## Sus scrofa SERAC1 – Uncharacterized protein

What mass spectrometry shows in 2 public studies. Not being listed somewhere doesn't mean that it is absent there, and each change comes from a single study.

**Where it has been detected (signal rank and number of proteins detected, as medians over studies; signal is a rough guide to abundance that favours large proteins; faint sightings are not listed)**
* caudate nucleus | rank 2500 of 5100 (1 study)
* left atrium | rank 2900 of 5200 (1 study)
* right ventricle | rank 3100 of 5000 (1 study)
* right atrium | rank 3100 of 5200 (1 study)
* left ventricle | rank 3100 of 5000 (1 study)